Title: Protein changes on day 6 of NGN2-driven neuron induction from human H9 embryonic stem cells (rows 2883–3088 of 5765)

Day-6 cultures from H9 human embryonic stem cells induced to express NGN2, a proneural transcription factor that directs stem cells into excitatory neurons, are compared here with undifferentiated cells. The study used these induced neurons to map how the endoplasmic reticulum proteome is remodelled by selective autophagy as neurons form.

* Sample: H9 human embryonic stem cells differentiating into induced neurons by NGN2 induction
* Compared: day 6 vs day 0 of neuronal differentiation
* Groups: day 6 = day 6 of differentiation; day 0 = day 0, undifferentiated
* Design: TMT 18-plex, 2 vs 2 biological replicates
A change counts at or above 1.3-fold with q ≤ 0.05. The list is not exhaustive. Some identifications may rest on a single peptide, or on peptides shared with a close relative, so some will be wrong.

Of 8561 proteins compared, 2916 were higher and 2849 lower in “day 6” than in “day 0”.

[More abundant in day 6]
* GGT7 – Glutathione hydrolase 7	2-fold
* HOMEZ – Homeobox and leucine zipper protein Homez	2-fold
* SMARCA2 – SWI/SNF-related matrix-associated actin-dependent regulator of chromatin subfamily A member 2	2-fold
* TMEM104 – Transmembrane protein 104	2-fold
* VAV2 – Guanine nucleotide exchange factor VAV2	2-fold
* TMEM94 – Transmembrane protein 94	2-fold
* SNX4 – Sorting nexin-4	2-fold
* TMEM192 – Transmembrane protein 192	2-fold
* WIPI2 – WD repeat domain phosphoinositide-interacting protein 2	2-fold
* HACE1 – E3 ubiquitin-protein ligase HACE1	2-fold
* MT-ND6 – NADH-ubiquinone oxidoreductase chain 6	2-fold
* E2F7 – Transcription factor E2F7	2-fold
* MFSD4B – Sodium-dependent glucose transporter 1	2-fold
* TRIM44 – Tripartite motif-containing protein 44	2-fold
* DMAC2L – ATP synthase subunit s, mitochondrial	2-fold
* TYK2 – Non-receptor tyrosine-protein kinase TYK2	2-fold
* PSEN1 – Presenilin-1	2-fold
* COMMD9 – COMM domain-containing protein 9	2-fold
* ANP32A – Acidic leucine-rich nuclear phosphoprotein 32 family member A	2-fold
* ZNF627 – Zinc finger protein 627	2-fold
* MACROD1 – ADP-ribose glycohydrolase MACROD1	2-fold
* XPC – DNA repair protein complementing XP-C cells	2-fold
* UVSSA – UV-stimulated scaffold protein A	2-fold
* XYLB – Xylulose kinase	2-fold
* MT-ND4 – NADH-ubiquinone oxidoreductase chain 4	2-fold
* FHOD3 – FH1/FH2 domain-containing protein 3	2-fold
* ZC2HC1A – Zinc finger C2HC domain-containing protein 1A	2-fold
* ERBIN – Erbin	2-fold
* CLCN3 – H(+)/Cl(-) exchange transporter 3	2-fold
* FBXO41 – F-box only protein 41	2-fold
* CCDC88A – Girdin	2-fold
* ATP2B4 – Plasma membrane calcium-transporting ATPase 4	2-fold
* MINPP1 – Multiple inositol polyphosphate phosphatase 1	2-fold
* ME3 – NADP-dependent malic enzyme, mitochondrial	2-fold
* OSGEPL1 – tRNA N6-adenosine threonylcarbamoyltransferase, mitochondrial	2-fold
* HSD17B11 – Estradiol 17-beta-dehydrogenase 11	2-fold
* SNRK – SNF-related serine/threonine-protein kinase	2-fold
* NEDD4 – E3 ubiquitin-protein ligase NEDD4	2-fold
* RPRD1B – Regulation of nuclear pre-mRNA domain-containing protein 1B	2-fold
* RNASEL – 2-5A-dependent ribonuclease	2-fold
* NRBF2 – Nuclear receptor-binding factor 2	2-fold
* CRBN – Protein cereblon	2-fold
* RNPEP – Aminopeptidase B	2-fold
* PCIF1 – mRNA (2'-O-methyladenosine-N(6)-)-methyltransferase	2-fold
* CCDC97 – Coiled-coil domain-containing protein 97	2-fold
* VPS37C – Vacuolar protein sorting-associated protein 37C	2-fold
* SPATA33 – Spermatogenesis-associated protein 33	2-fold
* LAMB1 – Laminin subunit beta-1	2-fold
* ANP32B – Acidic leucine-rich nuclear phosphoprotein 32 family member B	2-fold
* RAD51C – DNA repair protein RAD51 homolog 3	2-fold
* SNX19 – Sorting nexin-19	2-fold
* APH1B – Gamma-secretase subunit APH-1B	2-fold
* ERH – Enhancer of rudimentary homolog	2-fold
* KIAA1671 – Uncharacterized protein KIAA1671	2-fold
* ETHE1 – Persulfide dioxygenase ETHE1, mitochondrial	2-fold
* CDK17 – Cyclin-dependent kinase 17	2-fold
* FBRS – Probable fibrosin-1	2-fold
* MIER3 – Mesoderm induction early response protein 3	2-fold
* HOXD12 – Homeobox protein Hox-D12	2-fold
* TWF1 – Twinfilin-1	2-fold
* MAPKAPK2 – MAP kinase-activated protein kinase 2	2-fold
* VPS37B – Vacuolar protein sorting-associated protein 37B	2-fold
* MICAL3 – [F-actin]-monooxygenase MICAL3	2-fold
* MAP3K1 – Mitogen-activated protein kinase kinase kinase 1	2-fold
* STAT2 – Signal transducer and activator of transcription 2	2-fold
* FAM20B – Glycosaminoglycan xylosylkinase	2-fold
* SUCLG2 – Succinate--CoA ligase [GDP-forming] subunit beta, mitochondrial	1.9-fold
* MAPRE3 – Microtubule-associated protein RP/EB family member 3	1.9-fold
* COLEC12 – Collectin-12	1.9-fold
* MCC – Colorectal mutant cancer protein	1.9-fold
* SCG3 – Secretogranin-3	1.9-fold
* COMMD7 – COMM domain-containing protein 7	1.9-fold
* TXN2 – Thioredoxin, mitochondrial	1.9-fold
* EFNB3 – Ephrin-B3	1.9-fold
* MED12 – Mediator of RNA polymerase II transcription subunit 12	1.9-fold
* DDX6 – Probable ATP-dependent RNA helicase DDX6	1.9-fold
* DNM2 – Dynamin-2	1.9-fold
* L1CAM – Neural cell adhesion molecule L1	1.9-fold
* TMEM132A – Transmembrane protein 132A	1.9-fold
* CPPED1 – Serine/threonine-protein phosphatase CPPED1	1.9-fold
* SENP5 – Sentrin-specific protease 5	1.9-fold
* PARP16 – Protein mono-ADP-ribosyltransferase PARP16	1.9-fold
* ACADSB – Short/branched chain specific acyl-CoA dehydrogenase, mitochondrial	1.9-fold
* SPG21 – Maspardin	1.9-fold
* VIM – Vimentin	1.9-fold
* CDK2 – Cyclin-dependent kinase 2	1.9-fold
* SEMA6C – Semaphorin-6C	1.9-fold
* TLK2 – Serine/threonine-protein kinase tousled-like 2	1.9-fold
* ZNF445 – Zinc finger protein 445	1.9-fold
* ARL10 – ADP-ribosylation factor-like protein 10	1.9-fold
* TMEM260 – Protein O-mannosyl-transferase TMEM260	1.9-fold
* PFDN4 – Prefoldin subunit 4	1.9-fold
* RNPEPL1 – Aminopeptidase RNPEPL1	1.9-fold
* CDK5RAP3 – CDK5 regulatory subunit-associated protein 3	1.9-fold
* FMC1 – Protein FMC1 homolog	1.9-fold
* ALPP – Alkaline phosphatase, placental type	1.9-fold
* MAP2K5 – Dual specificity mitogen-activated protein kinase kinase 5	1.9-fold
* RCOR3 – REST corepressor 3	1.9-fold
* MICU3 – Calcium uptake protein 3, mitochondrial	1.9-fold
* ATP6V0A1 – V-type proton ATPase 116 kDa subunit a 1	1.9-fold
* MEGF8 – Multiple epidermal growth factor-like domains protein 8	1.9-fold
* GPR108 – Protein GPR108	1.9-fold
* RGS16 – Regulator of G-protein signaling 16	1.9-fold

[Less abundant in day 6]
* NT5DC1 – 5'-nucleotidase domain-containing protein 1	1.9-fold
* PDLIM5 – PDZ and LIM domain protein 5	1.9-fold
* KCTD3 – BTB/POZ domain-containing protein KCTD3	1.9-fold
* TMEM161A – Transmembrane protein 161A	1.9-fold
* FAM222B – Protein FAM222B	1.9-fold
* PDLIM7 – PDZ and LIM domain protein 7	1.9-fold
* NUDC – Nuclear migration protein nudC	1.9-fold
* UBE2Z – Ubiquitin-conjugating enzyme E2 Z	1.9-fold
* CKMT2 – Creatine kinase S-type, mitochondrial	1.9-fold
* PTRH2 – Peptidyl-tRNA hydrolase 2, mitochondrial	1.9-fold
* STK36 – Serine/threonine-protein kinase 36	1.9-fold
* PPIB – Peptidyl-prolyl cis-trans isomerase B	1.9-fold
* ZNF202 – Zinc finger protein 202	1.9-fold
* HSP90AA1 – Heat shock protein HSP 90-alpha	1.9-fold
* UBR5 – E3 ubiquitin-protein ligase UBR5	1.9-fold
* OGFOD2 – 2-oxoglutarate and iron-dependent oxygenase domain-containing protein 2	1.9-fold
* PTBP1 – Polypyrimidine tract-binding protein 1	1.9-fold
* DDX20 – Probable ATP-dependent RNA helicase DDX20	1.9-fold
* NAA25 – N-alpha-acetyltransferase 25, NatB auxiliary subunit	1.9-fold
* PCGF6 – Polycomb group RING finger protein 6	1.9-fold
* MYO1C – Unconventional myosin-Ic	1.9-fold
* RBMS2 – RNA-binding motif, single-stranded-interacting protein 2	1.9-fold
* RPL4 – Large ribosomal subunit protein uL4	1.9-fold
* RAB13 – Ras-related protein Rab-13	1.9-fold
* PDIK1L – Serine/threonine-protein kinase PDIK1L	1.9-fold
* HOOK2 – Protein Hook homolog 2	1.9-fold
* PRPF38B – Pre-mRNA-splicing factor 38B	1.9-fold
* TUBD1 – Tubulin delta chain	1.9-fold
* PFAS – Phosphoribosylformylglycinamidine synthase	1.9-fold
* TUBA8 – Tubulin alpha-8 chain	1.9-fold
* TOMM20 – Mitochondrial import receptor subunit TOM20 homolog	1.8-fold
* PMS1 – PMS1 protein homolog 1	1.8-fold
* BOLA2 – BolA-like protein 2	1.8-fold
* STXBP3 – Syntaxin-binding protein 3	1.8-fold
* PEX3 – Peroxisomal biogenesis factor 3	1.8-fold
* UBN2 – Ubinuclein-2	1.8-fold
* NCBP2AS2 – Protein NCBP2AS2	1.8-fold
* TAF1C – TATA box-binding protein-associated factor RNA polymerase I subunit C	1.8-fold
* PABPC1 – Polyadenylate-binding protein 1	1.8-fold
* DDX3X – ATP-dependent RNA helicase DDX3X	1.8-fold
* TTC4 – Tetratricopeptide repeat protein 4	1.8-fold
* GNL2 – Nucleolar GTP-binding protein 2	1.8-fold
* EIF4B – Eukaryotic translation initiation factor 4B	1.8-fold
* DPH2 – 2-(3-amino-3-carboxypropyl)histidine synthase subunit 2	1.8-fold
* LRBA – Lipopolysaccharide-responsive and beige-like anchor protein	1.8-fold
* CEP57 – Centrosomal protein of 57 kDa	1.8-fold
* RPL28 – Large ribosomal subunit protein eL28	1.8-fold
* RPS12 – Small ribosomal subunit protein eS12	1.8-fold
* HMGB3 – High mobility group protein B3	1.8-fold
* AUH – Methylglutaconyl-CoA hydratase, mitochondrial	1.8-fold
* DDX56 – Probable ATP-dependent RNA helicase DDX56	1.8-fold
* ENPP5 – Ectonucleotide pyrophosphatase/phosphodiesterase family member 5	1.8-fold
* UAP1L1 – UDP-N-acetylhexosamine pyrophosphorylase-like protein 1	1.8-fold
* TAF5 – Transcription initiation factor TFIID subunit 5	1.8-fold
* EARS2 – Nondiscriminating glutamyl-tRNA synthetase EARS2, mitochondrial	1.8-fold
* LRRCC1 – Leucine-rich repeat and coiled-coil domain-containing protein 1	1.8-fold
* DAG1 – Dystroglycan 1	1.8-fold
* RPL14 – Large ribosomal subunit protein eL14	1.8-fold
* PIH1D1 – PIH1 domain-containing protein 1	1.8-fold
* ABCB8 – Mitochondrial potassium channel ATP-binding subunit	1.8-fold
* NUDT4B – Diphosphoinositol polyphosphate phosphohydrolase NUDT4B	1.8-fold
* THOC2 – THO complex subunit 2	1.8-fold
* PHRF1 – PHD and RING finger domain-containing protein 1	1.8-fold
* LARGE1 – Xylosyl- and glucuronyltransferase LARGE1	1.8-fold
* USP25 – Ubiquitin carboxyl-terminal hydrolase 25	1.8-fold
* RNF220 – E3 ubiquitin-protein ligase RNF220	1.8-fold
* ANTKMT – Adenine nucleotide translocase lysine N-methyltransferase	1.8-fold
* LARP1 – La-related protein 1	1.8-fold
* DMGDH – Dimethylglycine dehydrogenase, mitochondrial	1.8-fold
* RPL18 – Large ribosomal subunit protein eL18	1.8-fold
* ZCCHC10 – Zinc finger CCHC domain-containing protein 10	1.8-fold
* MST1R – Macrophage-stimulating protein receptor	1.8-fold
* TASP1 – Threonine aspartase 1	1.8-fold
* PGPEP1 – Pyroglutamyl-peptidase 1	1.8-fold
* MORF4L2 – Mortality factor 4-like protein 2	1.8-fold
* GCLM – Glutamate--cysteine ligase regulatory subunit	1.8-fold
* LRRFIP1 – Leucine-rich repeat flightless-interacting protein 1	1.8-fold
* TMEM87A – Transmembrane protein 87A	1.8-fold
* SLC7A6OS – Probable RNA polymerase II nuclear localization protein SLC7A6OS	1.8-fold
* HMGN3 – High mobility group nucleosome-binding domain-containing protein 3	1.8-fold
* CALD1 – Caldesmon	1.8-fold
* H3BN98 – readthrough, 40S ribosomal protein S15a	1.8-fold
* RAB5A – Ras-related protein Rab-5A	1.8-fold
* MRPS9 – Small ribosomal subunit protein uS9m	1.8-fold
* RPL24 – Large ribosomal subunit protein eL24	1.8-fold
* WBP2 – WW domain-binding protein 2	1.8-fold
* EHD2 – EH domain-containing protein 2	1.8-fold
* UBTF – Nucleolar transcription factor 1	1.8-fold
* RDH11 – Retinol dehydrogenase 11	1.8-fold
* GIGYF1 – GRB10-interacting GYF protein 1	1.8-fold
* RARS1 – Arginine--tRNA ligase, cytoplasmic	1.8-fold
* SMARCD2 – SWI/SNF-related matrix-associated actin-dependent regulator of chromatin subfamily D member 2	1.8-fold
* RPS10 – Small ribosomal subunit protein eS10	1.8-fold
* SPAG7 – Sperm-associated antigen 7	1.8-fold
* LPP – Lipoma-preferred partner	1.8-fold
* IMP4 – U3 small nucleolar ribonucleoprotein protein IMP4	1.8-fold
* THOC7 – THO complex subunit 7	1.8-fold
* TUFT1 – Tuftelin	1.8-fold
* AARS1 – Alanine--tRNA ligase, cytoplasmic	1.8-fold
* DAPK3 – Death-associated protein kinase 3	1.8-fold
* SDF2L1 – Stromal cell-derived factor 2-like protein 1	1.8-fold
* GEMIN5 – Gem-associated protein 5	1.8-fold
* FCGRT – IgG receptor FcRn large subunit p51	1.8-fold